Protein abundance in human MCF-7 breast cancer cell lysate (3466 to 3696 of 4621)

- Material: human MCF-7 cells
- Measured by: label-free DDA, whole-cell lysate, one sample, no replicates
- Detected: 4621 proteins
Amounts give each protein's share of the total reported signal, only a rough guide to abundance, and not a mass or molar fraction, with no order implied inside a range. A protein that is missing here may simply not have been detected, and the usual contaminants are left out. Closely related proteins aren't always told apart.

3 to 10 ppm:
Gene name	Name
ABRAXAS2	BRISC complex subunit Abraxas 2
ACBD7	Acyl-CoA-binding domain-containing protein 7
ACSS1	Acetyl-coenzyme A synthetase 2-like, mitochondrial
AGO3	Protein argonaute-3
AHCTF1	Protein ELYS
AIDA	Axin interactor, dorsalization-associated protein
AK4	Adenylate kinase 4, mitochondrial
AKAP13	A-kinase anchor protein 13
AKAP9	A-kinase anchor protein 9
ALDH3A2	Aldehyde dehydrogenase family 3 member A2
ANAPC2	Anaphase-promoting complex subunit 2
ARID4A	AT-rich interactive domain-containing protein 4A
ARID4B	AT-rich interactive domain-containing protein 4B
ARL2	ADP-ribosylation factor-like protein 2
ARMC6	Armadillo repeat-containing protein 6
ASRGL1	Isoaspartyl peptidase/L-asparaginase
ATF2	Cyclic AMP-dependent transcription factor ATF-2
ATP2B4	Plasma membrane calcium-transporting ATPase 4
AURKB	Aurora kinase B
B4GALT1	Beta-1,4-galactosyltransferase 1
BAX	Apoptosis regulator BAX
BAZ1B	Tyrosine-protein kinase BAZ1B
BCAS3	BCAS3 microtubule associated cell migration factor
BCL10	B-cell lymphoma/leukemia 10
BCS1L	Mitochondrial chaperone BCS1
BIRC6	Dual E2 ubiquitin-conjugating enzyme/E3 ubiquitin-protein ligase BIRC6
BYSL	Bystin
C1orf226	Uncharacterized protein C1orf226
C3orf38	Uncharacterized protein C3orf38
CAMK1	Calcium/calmodulin-dependent protein kinase type 1
CAMLG	Guided entry of tail-anchored proteins factor CAMLG
CAMSAP1	Calmodulin-regulated spectrin-associated protein 1
CAND2	Cullin-associated NEDD8-dissociated protein 2
CANT1	Soluble calcium-activated nucleotidase 1
CASP2	Caspase-2
CASP8	Caspase-8
CBL	E3 ubiquitin-protein ligase CBL
CCDC86	Coiled-coil domain-containing protein 86
CD99	CD99 antigen
CDKAL1	Threonylcarbamoyladenosine tRNA methylthiotransferase
CDYL	Chromodomain Y-like protein
CHAF1B	Chromatin assembly factor 1 subunit B
CHD3	Chromodomain-helicase-DNA-binding protein 3
CIB1	Calcium and integrin-binding protein 1
CLP1	Polyribonucleotide 5'-hydroxyl-kinase Clp1
CNOT7	CCR4-NOT transcription complex subunit 7
COMMD5	COMM domain-containing protein 5
CRACDL	CRACD-like protein
CREG1	Protein CREG1
CTU2	Cytoplasmic tRNA 2-thiolation protein 2
CYHR1	Cysteine and histidine-rich protein 1
DCLK1	Serine/threonine-protein kinase DCLK1
DCP1B	mRNA-decapping enzyme 1B
DCTN5	Dynactin subunit 5
DCUN1D5	DCN1-like protein 5
DDX55	ATP-dependent RNA helicase DDX55
DDX56	Probable ATP-dependent RNA helicase DDX56
DLGAP5	Disks large-associated protein 5
DNAAF10	Dynein axonemal assembly factor 10
DNAJC11	DnaJ homolog subfamily C member 11
DNAJC19	Mitochondrial import inner membrane translocase subunit TIM14
DTNA	Dystrobrevin alpha
ECI2	Enoyl-CoA delta isomerase 2
ECT2	Protein ECT2
EIF1B	Eukaryotic translation initiation factor 1b
EIF4A2	Eukaryotic initiation factor 4A-II
EMC4	ER membrane protein complex subunit 4
ENDOD1	Endonuclease domain-containing 1 protein
EP300	Histone acetyltransferase p300
ERBIN	Erbin
ESPN	Espin
EYA3	Protein phosphatase EYA3
FADD	FAS-associated death domain protein
FAM162A	Protein FAM162A
FAM20B	Glycosaminoglycan xylosylkinase
FAM234A	Protein FAM234A
FAM241A	Uncharacterized protein FAM241A
FBXL18	F-box/LRR-repeat protein 18
FNTA	Protein farnesyltransferase/geranylgeranyltransferase type-1 subunit alpha
FOXK2	Forkhead box protein K2
GATAD2B	Transcriptional repressor p66-beta
GFM2	Ribosome-releasing factor 2, mitochondrial
GIT1	ARF GTPase-activating protein GIT1
GNA11	Guanine nucleotide-binding protein subunit alpha-11
GOLPH3L	Golgi phosphoprotein 3-like
GPX4	Phospholipid hydroperoxide glutathione peroxidase GPX4
GTF2E1	General transcription factor IIE subunit 1
HECTD3	E3 ubiquitin-protein ligase HECTD3
HELZ2	3'-5' exoribonuclease HELZ2
HMG20B	SWI/SNF-related matrix-associated actin-dependent regulator of chromatin subfamily E member 1-related
HOOK2	Protein Hook homolog 2
INTS2	Integrator complex subunit 2
INTS4	Integrator complex subunit 4
IPO11	Importin-11
KIAA1671	Uncharacterized protein KIAA1671
KIFC1	Kinesin-like protein KIFC1
KLC4	Kinesin light chain 4
LHPP	Phospholysine phosphohistidine inorganic pyrophosphate phosphatase
LIMS1	LIM and senescent cell antigen-like-containing domain protein 1
LLGL1	Lethal(2) giant larvae protein homolog 1
LYN	Tyrosine-protein kinase Lyn
MACF1	Microtubule-actin cross-linking factor 1, isoforms 1/2/3/4/5
MADD	MAP kinase-activating death domain protein
MAGI1	Membrane-associated guanylate kinase, WW and PDZ domain-containing protein 1
MARS2	Methionine--tRNA ligase, mitochondrial
MED16	Mediator of RNA polymerase II transcription subunit 16
MED23	Mediator of RNA polymerase II transcription subunit 23
MED27	Mediator of RNA polymerase II transcription subunit 27
METTL16	RNA N(6)-adenosine-methyltransferase METTL16
MIEN1	Migration and invasion enhancer 1
MLLT1	Protein ENL
MMS19	MMS19 nucleotide excision repair protein homolog
MORC3	MORC family CW-type zinc finger protein 3
MSH3	DNA mismatch repair protein Msh3
MT2A	Metallothionein-2
MTM1	Myotubularin
MZT2B	Mitotic-spindle organizing protein 2B
N4BP3	NEDD4-binding protein 3
NAXD	ATP-dependent (S)-NAD(P)H-hydrate dehydratase
NDRG2	Protein NDRG2
NHSL3	NHS-like protein 3
NOA1	Nitric oxide-associated protein 1
NOC4L	Nucleolar complex protein 4 homolog
NOP14	Nucleolar protein 14
NT5E	5'-nucleotidase
NTPCR	Cancer-related nucleoside-triphosphatase
NUDT15	Nucleotide triphosphate diphosphatase NUDT15
NUMB	Protein numb homolog
OSBPL10	Oxysterol-binding protein-related protein 10
PAK1IP1	p21-activated protein kinase-interacting protein 1
PARS2	Probable proline--tRNA ligase, mitochondrial
PAXBP1	PAX3- and PAX7-binding protein 1
PDSS2	All trans-polyprenyl-diphosphate synthase PDSS2
PEX14	Peroxisomal membrane protein PEX14
PEX19	Peroxisomal biogenesis factor 19
PHIP	PH-interacting protein
PLA2G15	Lysosomal phospholipase A and acyltransferase
PLXND1	Plexin-D1
PMM1	Phosphomannomutase 1
POLR2F	DNA-directed RNA polymerases I, II, and III subunit RPABC2
PON2	Serum paraoxonase/arylesterase 2
PRKAR1B	cAMP-dependent protein kinase type I-beta regulatory subunit
PRPF38B	Pre-mRNA-splicing factor 38B
PTCD1	Pentatricopeptide repeat-containing protein 1, mitochondrial
PTK7	Inactive tyrosine-protein kinase 7
PXDN	Peroxidasin homolog
RAB23	Ras-related protein Rab-23
RAB24	Ras-related protein Rab-24
RAB2B	Ras-related protein Rab-2B
RAB31	Ras-related protein Rab-31
RAB32	Ras-related protein Rab-32
RABEPK	Rab9 effector protein with kelch motifs
RANBP10	Ran-binding protein 10
RAP2B	Ras-related protein Rap-2b
RBM7	RNA-binding protein 7
RBMXL1	RNA binding motif protein, X-linked-like-1
RER1	Protein RER1
RETREG3	Reticulophagy regulator 3
RFC3	Replication factor C subunit 3
RHEB	GTP-binding protein Rheb
RNF7	RING-box protein 2
RPP38	Ribonuclease P protein subunit p38
RREB1	Ras-responsive element-binding protein 1
RYBP	RING1 and YY1-binding protein
SAAL1	Protein SAAL1
SAMD4B	Protein Smaug homolog 2
SAMM50	Sorting and assembly machinery component 50 homolog
SAP30	Histone deacetylase complex subunit SAP30
SCAF1	Splicing factor, arginine/serine-rich 19
SCYL2	SCY1-like protein 2
SETD2	Histone-lysine N-methyltransferase SETD2
SIAE	Sialate O-acetylesterase
SIPA1L1	Signal-induced proliferation-associated 1-like protein 1
SIRT1	NAD-dependent protein deacetylase sirtuin-1
SLBP	Histone RNA hairpin-binding protein
SLC38A10	Solute carrier family 38 member 10
SLC7A5	Large neutral amino acids transporter small subunit 1
SLU7	Pre-mRNA-splicing factor SLU7
SMAP2	Stromal membrane-associated protein 2
SMARCA2	SWI/SNF-related matrix-associated actin-dependent regulator of chromatin subfamily A member 2
SNIP1	Smad nuclear-interacting protein 1
SNX12	Sorting nexin-12
SNX4	Sorting nexin-4
SNX9	Sorting nexin-9
SPAG1	Sperm-associated antigen 1
SPCS1	Signal peptidase complex subunit 1
SPG21	Maspardin
SPINDOC	Spindlin interactor and repressor of chromatin-binding protein
SPPL2A	Signal peptide peptidase-like 2A
SPRYD7	SPRY domain-containing protein 7
STBD1	Starch-binding domain-containing protein 1
STXBP1	Syntaxin-binding protein 1
SUMF1	Formylglycine-generating enzyme
SUZ12	Polycomb protein SUZ12
SWAP70	Switch-associated protein 70
TACC1	Transforming acidic coiled-coil-containing protein 1
TAF10	Transcription initiation factor TFIID subunit 10
TAF5	Transcription initiation factor TFIID subunit 5
TAOK2	Serine/threonine-protein kinase TAO2
TARBP2	RISC-loading complex subunit TARBP2
TBC1D5	TBC1 domain family member 5
TFB2M	Dimethyladenosine transferase 2, mitochondrial
TGOLN2	Trans-Golgi network integral membrane protein 2
TMEM115	Transmembrane protein 115
TMEM192	Transmembrane protein 192
TOX4	TOX high mobility group box family member 4
TP53I3	Quinone oxidoreductase PIG3
TRADD	Tumor necrosis factor receptor type 1-associated DEATH domain protein
TRIM56	E3 ubiquitin-protein ligase TRIM56
TSC22D4	TSC22 domain family protein 4
TSEN15	tRNA-splicing endonuclease subunit Sen15
TTC5	Tetratricopeptide repeat protein 5
UBAP1	Ubiquitin-associated protein 1
USP16	Ubiquitin carboxyl-terminal hydrolase 16
VIM	Vimentin
VPS13C	Intermembrane lipid transfer protein VPS13C
VPS18	Vacuolar protein sorting-associated protein 18 homolog
VTI1A	Vesicle transport through interaction with t-SNAREs homolog 1A
WAPL	Wings apart-like protein homolog
WARS2	Tryptophan--tRNA ligase, mitochondrial
WDR45B	WD repeat domain phosphoinositide-interacting protein 3
WDR54	WD repeat-containing protein 54
WIPI2	WD repeat domain phosphoinositide-interacting protein 2
WWOX	WW domain-containing oxidoreductase
ZFYVE16	Zinc finger FYVE domain-containing protein 16
ZGPAT	Zinc finger CCCH-type with G patch domain-containing protein
ZMYM4	Zinc finger MYM-type protein 4
ZNF318	Zinc finger protein 318
ZNF384	Zinc finger protein 384
ZNF574	Zinc finger protein 574
ZNF687	Zinc finger protein 687